Polar metabolites of activated mouse splenic CD8+ T cells (Pgd flox/flox control), HILIC negative mode

Naive CD8+ T cells were isolated from the spleens of mice carrying floxed Pgd alleles without Cre. They were activated for 24 hours with plate-bound anti-CD3 and anti-CD28 plus IL-2, then extracted for metabolomics. These cells serve as the control for a T cell-specific knockout of 6-phosphogluconate dehydrogenase (PGD), the second NADPH-producing enzyme of the oxidative pentose phosphate pathway.

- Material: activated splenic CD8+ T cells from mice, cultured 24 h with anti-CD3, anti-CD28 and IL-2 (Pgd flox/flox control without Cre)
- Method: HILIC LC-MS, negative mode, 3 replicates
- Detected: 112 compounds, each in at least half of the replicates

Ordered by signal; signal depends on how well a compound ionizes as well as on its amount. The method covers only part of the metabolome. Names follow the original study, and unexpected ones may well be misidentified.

Lactic acid; Glucose; FA 14:0; FA 18:1; Malic acid; Sulfate; Phosphate; Succinic acid; Citric acid or Isocitric acid; FA 18:2; Sorbitol; Pyruvic acid; Aspartic acid; 2-Oxoisocaproic acid; FA 16:1; 4-Acetylbutyric acid; Inositol; FA 22:6; FA 20:4; Benzoic acid; Proline; UTP; Cresol sulfate; Lauric acid; Fumaric acid; Threonine; Valine; FA 20:3; Aconitic acid.
Fructose 1,6-bisphosphate; FA 22:5; FA 22:4; Allantoin; Serine; Methylsuccinic acid; 2-Oxoglutaric acid; PG 18:1_16:0; Valeric acid; Phenaceturic acid; Hexanoic acid; N-Acetylaspartic acid; FA 11:0; ADP; Hippuric acid; Prenylcysteine; FA 17:1; Hexose phosphate; N-Acetylasparagine; Phenol sulfate; UDP; UDP-glucose; FA 20:1; Salsolinol; Glycine; 3-Phosphoglyceric acid; Heptanoic acid; Alanine; N-Carbamoylaspartic acid.
FA 20:2; Catechol sulfate; Malonic acid; FA 18:3; 2-Hydroxyglutaric acid; Hypotaurine; Cystine; Creatinine; Cholesteryl sulfate; PE P-20:4_16:0; FA 24:4; 4-Pyridoxic acid; FA 19:1; Ribitol; Pseudouridine; S-Sulfocysteine; FA 24:1; N-Acetylthreonine; Glycerol 3-phosphate; 4-Ethylphenyl sulfate; FA 22:3; FA 20:5; 2-Hydroxyvaleric acid; Glycerophosphoinositol; N-Acetylornithine; Glyceric acid; CDP; Phosphoenolpyruvic acid; Guaiacol sulfate.
Sedoheptulose 7-phosphate; FA 24:5; N-Formylaspartic acid; Creatine; FA 22:1; DiHETE; N-Acetylneuraminic acid; O-Succinyl-homoserine; Indole-3-carboxylic acid-O-sulfate; Indoxyl sulfate; Methionine sulfoxide; 6-Phosphogluconic acid; Gluconic acid; FA 24:2; Glyoxylic acid; Aspartyl-aspartate; 2-Hydroxybutyric acid; Alanyl-alanine; Indole-3-acetic acid; LPS 22:0; FA 26:4; Sebacic acid; N-Formylmethionine; Ribose 5-phosphate; Val-Gly.

Lactate tops the list, in keeping with the strong glycolytic flux of freshly activated T cells, and TCA-cycle acids such as malate, succinate and citrate rank high. Glucose and sulfated aromatic compounds are probably carried over from the serum-containing culture medium rather than made by the cells.